CEK1 (Extracellular signal-regulated kinase 1), Candida albicans [Q5A1D3]

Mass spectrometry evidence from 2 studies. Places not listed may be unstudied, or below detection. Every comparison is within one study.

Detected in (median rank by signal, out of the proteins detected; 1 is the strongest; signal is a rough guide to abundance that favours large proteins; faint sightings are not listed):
* cultured cells  no. 2300 of 3300 (1 study)

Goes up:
* Candida albicans SC5314 cells | YNB-NAG vs YNB minimal medium | 2.3× (n=4)

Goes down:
* Candida albicans cells | 15 min copper stress vs before copper, wild type | 1.7× (n=3)